Title: prdx-3, Probable peroxiredoxin prdx-3, Caenorhabditis elegans

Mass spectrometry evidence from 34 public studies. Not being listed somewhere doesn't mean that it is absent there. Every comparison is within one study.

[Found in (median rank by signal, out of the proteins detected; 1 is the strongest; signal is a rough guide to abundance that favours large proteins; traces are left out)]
- L4 larva — no. 180 of 3800 (2 studies, 51 to 300)
- whole body — no. 230 of 5100 (9 studies, middle half 200 to 330)
- whole animal — no. 230 of 4700 (4 studies, 220 to 670)
- dauer larva — no. 210 of 3100 (1 study)
- whole worm — no. 180 of 1400 (1 study)
- whole organism — no. 330 of 4100 (6 studies, 190 to 640)
- adult worm — no. 310 of 2100 (1 study)
- embryo — no. 320 of 1900 (1 study)
- larva — no. 430 of 3300 (1 study)
- gravid adult — no. 450 of 3400 (1 study)
- germline — no. 270 of 720 (1 study)
- gonad — no. 600 of 2500 (1 study)
- young adult — no. 720 of 3000 (4 studies, 260 to 790)
- intestine — no. 650 of 2100 (1 study)

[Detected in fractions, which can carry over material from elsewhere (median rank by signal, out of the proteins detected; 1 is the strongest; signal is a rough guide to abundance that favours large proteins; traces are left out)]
- L4 larva, mitochondria — no. 170 of 5900 (1 study)
- whole-animal lysate, soluble fraction — no. 160 of 4000 (1 study)
- whole animal, insoluble fraction — no. 260 of 3900 (1 study)
- whole animal, polysomes — no. 620 of 2900 (1 study)

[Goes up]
- insoluble fraction of lysate from non-synchronized hsp-17 deletion Caenorhabditis elegans heated at 37 °C; added Sip1 vs no added chaperone: 2-fold (n=4)
- whole adult C. elegans worms; day 5 vs day 1 of adulthood, wild type: 1.6-fold (n=4)

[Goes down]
- whole daf-2(e1370) mutant Caenorhabditis elegans larvae; L3 larvae (exiting dauer) vs dauer larvae: 2-fold (n=3)

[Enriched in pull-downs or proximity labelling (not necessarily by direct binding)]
- TurboID proximity-labelling pull-downs from adult Caenorhabditis elegans; TurboID::PRG-1 pull-down vs TurboID::PIE-1 3'UTR control: 3.2-fold (n=3)